# Equus caballus RRAGC, Ras-related GTP-binding protein

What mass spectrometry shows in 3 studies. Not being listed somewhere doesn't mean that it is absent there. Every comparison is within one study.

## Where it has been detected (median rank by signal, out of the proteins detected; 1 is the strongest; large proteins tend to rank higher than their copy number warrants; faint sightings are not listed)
- myofibroblasts; rank 1300 of 3200 (1 study)
- superficial digital flexor tendon; rank 1700 of 4600 (1 study)
- common digital extensor tendon; rank 1700 of 3800 (1 study)
- deep digital flexor tendon; rank 1800 of 3900 (1 study)
- right atrium; rank 2700 of 4800 (1 study)
- left ventricle; rank 3100 of 4500 (1 study)
- left atrium; rank 3100 of 4500 (1 study)
- right ventricle; rank 3100 of 4600 (1 study)